Title: Protein content of normal human thyroid tissue from papillary thyroid carcinoma patients (rows 1–236 of 1893)

Normal thyroid tissue from patients with papillary thyroid carcinoma was analysed by label-free data-independent mass spectrometry. The thyroid is built from follicles whose epithelial cells make thyroglobulin, the large precursor protein from which thyroid hormones are made and stored in the follicle lumen.

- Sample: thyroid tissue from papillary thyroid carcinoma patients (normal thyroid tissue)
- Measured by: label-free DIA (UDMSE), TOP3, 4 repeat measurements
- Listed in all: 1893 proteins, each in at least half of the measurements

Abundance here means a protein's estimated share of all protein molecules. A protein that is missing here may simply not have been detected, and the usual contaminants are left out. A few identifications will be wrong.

gene	name	amount (ppm)	seen in
TG	Thyroglobulin	23000	4/4
ALB	Albumin	12000	4/4
HBA1	Hemoglobin subunit alpha	9100	4/4
H4C1	Histone H4	8100	4/4
ACTG1	Actin, cytoplasmic 2	7700	3/4
HBB	Hemoglobin subunit beta	6900	4/4
GAPDH	Glyceraldehyde-3-phosphate dehydrogenase	6700	4/4
PEBP1	Phosphatidylethanolamine-binding protein 1	6700	4/4
GSTP1	Glutathione S-transferase P	6700	4/4
P0DOX7	Immunoglobulin kappa light chain	6200	4/4
VIM	Vimentin	6100	4/4
P0DOX5	Immunoglobulin gamma-1 heavy chain	6000	4/4
HBD	Hemoglobin subunit delta	5900	4/4
H3-3A	Histone H3.3	5600	4/4
ANXA2	Annexin A2	5200	4/4
LUM	Lumican	5000	4/4
IGLC2	Immunoglobulin lambda constant 2	4900	4/4
FGG	Fibrinogen gamma chain	4600	4/4
TPI1	Triosephosphate isomerase	4500	4/4
CA1	Carbonic anhydrase 1	4500	4/4
H2AC21	Histone H2A type 2-B	4500	4/4
ACTC1	Actin, alpha cardiac muscle 1	4400	4/4
PPIA	Peptidyl-prolyl cis-trans isomerase A	4200	4/4
SOD1	Superoxide dismutase [Cu-Zn]	4200	4/4
H2BC12L	Histone H2B type F-S	4200	4/4
SYNM	Synemin	4200	4/4
FGB	Fibrinogen beta chain	4100	4/4
APOA1	Apolipoprotein A-I	4100	4/4
H2BC9	Histone H2B type 1-H	4100	4/4
TF	Serotransferrin	4000	4/4
FKBP1A	Peptidyl-prolyl cis-trans isomerase FKBP1A	3900	4/4
COL6A3	Collagen alpha-3(VI) chain	3700	4/4
IGHA1	Immunoglobulin heavy constant alpha 1	3700	4/4
VCL	Vinculin	3700	4/4
EEF1A1	Elongation factor 1-alpha 1	3700	4/4
HP	Haptoglobin	3500	4/4
PGK1	Phosphoglycerate kinase 1	3500	4/4
PRDX2	Peroxiredoxin-2	3500	4/4
ENO1	Alpha-enolase	3500	4/4
ANXA5	Annexin A5	3500	4/4
PKM	Pyruvate kinase PKM	3300	4/4
COL6A1	Collagen alpha-1(VI) chain	3200	4/4
CTSB	Cathepsin B	3200	4/4
DES	Desmin	3100	4/4
SERPINA1	Alpha-1-antitrypsin	3100	4/4
SELENBP1	Methanethiol oxidase	3000	4/4
HSPB1	Heat shock protein beta-1	2900	4/4
GARS1	Glycine--tRNA ligase	2900	4/4
TUBB	Tubulin beta chain	2900	4/4
FHL1	Four and a half LIM domains protein 1	2900	4/4
PRDX1	Peroxiredoxin-1	2900	4/4
FGA	Fibrinogen alpha chain	2800	4/4
RPS27A	Ubiquitin-ribosomal protein eS31 fusion protein	2800	4/4
PRDX5	Peroxiredoxin-5, mitochondrial	2800	4/4
RYR3	Ryanodine receptor 3	2800	4/4
PFN1	Profilin-1	2800	4/4
NID2	Nidogen-2	2800	4/4
PDIA3	Protein disulfide-isomerase A3	2800	4/4
TRIP11	Thyroid receptor-interacting protein 11	2700	4/4
GOLGB1	Golgin subfamily B member 1	2700	4/4
LMNA	Prelamin-A/C	2600	4/4
IGHG2	Immunoglobulin heavy constant gamma 2	2600	4/4
RNF213	E3 ubiquitin-protein ligase RNF213	2600	4/4
ANXA1	Annexin A1	2600	4/4
TUBB4B	Tubulin beta-4B chain	2500	4/4
ACTB	Actin, cytoplasmic 1	2500	3/4
TUBA4A	Tubulin alpha-4A chain	2500	4/4
PGM1	Phosphoglucomutase-1	2500	4/4
BGN	Biglycan	2500	4/4
MACF1	Microtubule-actin cross-linking factor 1, isoforms 1/2/3/4/5	2500	4/4
ALDOA	Fructose-bisphosphate aldolase A	2500	4/4
SORD	Sorbitol dehydrogenase	2500	4/4
OGN	Mimecan	2400	4/4
ATP5F1B	ATP synthase F(1) complex subunit beta, mitochondrial	2400	4/4
HSP90B1	Endoplasmin	2400	4/4
PARK7	Parkinson disease protein 7	2400	4/4
ACP1	Low molecular weight phosphotyrosine protein phosphatase	2300	4/4
FLNB	Filamin-B	2300	4/4
HSPA1A	Heat shock 70 kDa protein 1A	2300	4/4
H3C1	Histone H3.1	2300	4/4
CALM1	Calmodulin-1	2300	4/4
DCN	Decorin	2300	4/4
H1-4	Histone H1.4	2300	3/4
TFF3	Trefoil factor 3	2300	3/4
TUBA1C	Tubulin alpha-1C chain	2200	4/4
TUBA1A	Tubulin alpha-1A chain	2200	4/4
A2M	Alpha-2-macroglobulin	2200	4/4
CFL1	Cofilin-1	2200	4/4
PRDX6	Peroxiredoxin-6	2200	4/4
LGALS1	Galectin-1	2200	4/4
HSPA5	Endoplasmic reticulum chaperone BiP	2200	4/4
HNRNPA2B1	Heterogeneous nuclear ribonucleoproteins A2/B1	2200	4/4
YWHAZ	14-3-3 protein zeta/delta	2200	4/4
C3	Complement C3	2200	4/4
ATP5F1A	ATP synthase F(1) complex subunit alpha, mitochondrial	2200	4/4
FHAD1	Forkhead-associated domain-containing protein 1	2100	4/4
COL6A2	Collagen alpha-2(VI) chain	2100	4/4
TAGLN	Transgelin	2100	4/4
MYL6	Myosin light polypeptide 6	2100	4/4
KIF21B	Kinesin-like protein KIF21B	2100	4/4
HPX	Hemopexin	2100	4/4
H1-2	Histone H1.2	2100	4/4
SPTBN5	Spectrin beta chain, non-erythrocytic 5	2100	4/4
ALDH1A1	Aldehyde dehydrogenase 1A1	2000	4/4
B2M	Beta-2-microglobulin	2000	4/4
PLEC	Plectin	2000	4/4
DNAH9	Dynein axonemal heavy chain 9	2000	4/4
GPX3	Glutathione peroxidase 3	2000	4/4
ANXA6	Annexin A6	2000	4/4
AGRN	Agrin	2000	4/4
HNRNPU	Heterogeneous nuclear ribonucleoprotein U	2000	4/4
ISLR	Immunoglobulin superfamily containing leucine-rich repeat protein	2000	4/4
SPTBN1	Spectrin beta chain, non-erythrocytic 1	2000	4/4
APOA2	Apolipoprotein A-II	2000	4/4
PRELP	Prolargin	1900	4/4
CKB	Creatine kinase B-type	1900	4/4
TKT	Transketolase	1900	4/4
IGHG4	Immunoglobulin heavy constant gamma 4	1900	4/4
LDHB	L-lactate dehydrogenase B chain	1900	4/4
KRT18	Keratin, type I cytoskeletal 18	1900	4/4
TRANK1	TPR and ankyrin repeat-containing protein 1	1900	4/4
SAR1A	Small COPII coat GTPase SAR1A	1800	4/4
PPIB	Peptidyl-prolyl cis-trans isomerase B	1800	4/4
SNRNP200	U5 small nuclear ribonucleoprotein 200 kDa helicase	1800	4/4
GSN	Gelsolin	1800	4/4
PGAM1	Phosphoglycerate mutase 1	1800	4/4
CLU	Clusterin	1800	4/4
RAD50	DNA repair protein RAD50	1800	4/4
RPS3A	Small ribosomal subunit protein eS1	1800	4/4
ACACA	Acetyl-CoA carboxylase 1	1800	3/4
H1-0	Histone H1.0	1800	4/4
HNRNPK	Heterogeneous nuclear ribonucleoprotein K	1800	4/4
PDIA6	Protein disulfide-isomerase A6	1700	4/4
S100A11	Protein S100-A11	1700	4/4
IGHG3	Immunoglobulin heavy constant gamma 3	1700	4/4
DSP	Desmoplakin	1700	4/4
DNAH10	Dynein axonemal heavy chain 10	1700	3/4
KRT8	Keratin, type II cytoskeletal 8	1700	4/4
HSPA8	Heat shock cognate 71 kDa protein	1700	4/4
FH	Fumarate hydratase, mitochondrial	1700	4/4
MDH1	Malate dehydrogenase, cytoplasmic	1700	4/4
PRKDC	DNA-dependent protein kinase catalytic subunit	1700	4/4
GC	Vitamin D-binding protein	1700	4/4
SOD3	Extracellular superoxide dismutase [Cu-Zn]	1700	4/4
H2BC26	Histone H2B type 3-B	1600	4/4
DYNC2H1	Cytoplasmic dynein 2 heavy chain 1	1600	4/4
GANAB	Neutral alpha-glucosidase AB	1600	4/4
RPL37A	Large ribosomal subunit protein eL43	1600	4/4
MDH2	Malate dehydrogenase, mitochondrial	1600	4/4
DEFA3	Neutrophil defensin 3	1600	4/4
HLA-E	HLA class I histocompatibility antigen, alpha chain E	1600	4/4
LDHA	L-lactate dehydrogenase A chain	1600	4/4
CPQ	Carboxypeptidase Q	1600	4/4
ALDOC	Fructose-bisphosphate aldolase C	1500	4/4
COPA	Coatomer subunit alpha	1500	4/4
RPSA	Small ribosomal subunit protein uS2	1500	4/4
GAA	Lysosomal alpha-glucosidase	1500	4/4
BLVRB	Flavin reductase (NADPH)	1500	4/4
H2AX	Histone H2AX	1500	4/4
LGALS3BP	Galectin-3-binding protein	1500	4/4
CNDP2	Cytosolic non-specific dipeptidase	1500	4/4
SF3B3	Splicing factor 3B subunit 3	1500	4/4
GSR	Glutathione reductase, mitochondrial	1500	4/4
ACTN4	Alpha-actinin-4	1400	4/4
LAMC1	Laminin subunit gamma-1	1400	4/4
PRDX3	Thioredoxin-dependent peroxide reductase, mitochondrial	1400	4/4
CTSD	Cathepsin D	1400	4/4
ANXA4	Annexin A4	1400	4/4
YWHAE	14-3-3 protein epsilon	1400	4/4
TINAGL1	Tubulointerstitial nephritis antigen-like	1400	4/4
H2AZ2	Histone H2A.V	1400	4/4
H2AC4	Histone H2A type 1-B/E	1400	4/4
VTN	Vitronectin	1400	4/4
CAVIN2	Caveolae-associated protein 2	1400	4/4
CAT	Catalase	1400	4/4
FLNA	Filamin-A	1400	4/4
DNAH5	Dynein axonemal heavy chain 5	1400	4/4
APOH	Beta-2-glycoprotein 1	1400	4/4
H3C15	Histone H3.2	1400	4/4
TTR	Transthyretin	1300	4/4
NUDT5	ADP-sugar pyrophosphatase	1300	4/4
ARHGDIA	Rho GDP-dissociation inhibitor 1	1300	4/4
HNRNPAB	Heterogeneous nuclear ribonucleoprotein A/B	1300	4/4
ACTR1A	Alpha-centractin	1300	4/4
NPM1	Nucleophosmin	1300	4/4
AHNAK	Neuroblast differentiation-associated protein AHNAK	1300	4/4
HSPG2	Basement membrane-specific heparan sulfate proteoglycan core protein	1300	4/4
COL1A2	Collagen alpha-2(I) chain	1300	4/4
UBA1	Ubiquitin-like modifier-activating enzyme 1	1300	4/4
HNRNPA3	Heterogeneous nuclear ribonucleoprotein A3	1300	4/4
TAGLN2	Transgelin-2	1300	4/4
MIF	Macrophage migration inhibitory factor	1300	4/4
ESD	S-formylglutathione hydrolase	1300	4/4
S100A6	Protein S100-A6	1300	4/4
HNRNPA1	Heterogeneous nuclear ribonucleoprotein A1	1300	4/4
TPO	Thyroid peroxidase	1300	4/4
COL14A1	Collagen alpha-1(XIV) chain	1300	4/4
MYL12A	Myosin regulatory light chain 12A	1200	4/4
MDN1	Midasin	1200	4/4
LAMA5	Laminin subunit alpha-5	1200	4/4
RPS8	Small ribosomal subunit protein eS8	1200	4/4
CALR	Calreticulin	1200	4/4
USH2A	Usherin	1200	4/4
GPI	Glucose-6-phosphate isomerase	1200	4/4
AKR1A1	Aldo-keto reductase family 1 member A1	1200	4/4
SERPINC1	Antithrombin-III	1200	4/4
DPT	Dermatopontin	1200	4/4
MYO5A	Unconventional myosin-Va	1200	4/4
APCS	Serum amyloid P-component	1200	4/4
CA2	Carbonic anhydrase 2	1200	4/4
DYNC1H1	Cytoplasmic dynein 1 heavy chain 1	1200	4/4
TAF1L	Transcription initiation factor TFIID subunit 1-like	1200	3/4
TALDO1	Transaldolase	1200	4/4
FABP4	Fatty acid-binding protein, adipocyte	1200	4/4
CFB	Complement factor B	1200	4/4
RPL18A	Large ribosomal subunit protein eL20	1100	4/4
LGMN	Legumain	1100	4/4
ORM1	Alpha-1-acid glycoprotein 1	1100	4/4
APOC3	Apolipoprotein C-III	1100	4/4
IGHM	Immunoglobulin heavy constant mu	1100	4/4
CSTB	Cystatin-B	1100	4/4
TYMP	Thymidine phosphorylase	1100	4/4
PDIA4	Protein disulfide-isomerase A4	1100	4/4
MFAP4	Microfibril-associated glycoprotein 4	1100	4/4
UTRN	Utrophin	1100	4/4
DDB1	DNA damage-binding protein 1	1100	4/4
CLIC1	Chloride intracellular channel protein 1	1100	4/4
EPHA4	Ephrin type-A receptor 4	1100	4/4
SYNE1	Nesprin-1	1100	4/4
HDGF	Hepatoma-derived growth factor	1100	4/4
S100A10	Protein S100-A10	1100	4/4
ANXA3	Annexin A3	1100	4/4
ECHS1	Enoyl-CoA hydratase, mitochondrial	1100	4/4
RAN	GTP-binding nuclear protein Ran	1100	4/4
CSRP1	Cysteine and glycine-rich protein 1	1100	4/4
KRT19	Keratin, type I cytoskeletal 19	1100	3/4

Thyroglobulin is the most abundant protein, consistent with the follicular epithelium and its stored colloid. Blood proteins such as albumin, haemoglobin chains, fibrinogen and immunoglobulins rank high, reflecting the rich blood supply of the gland. Stromal proteins including lumican and collagen VI chains are also prominent.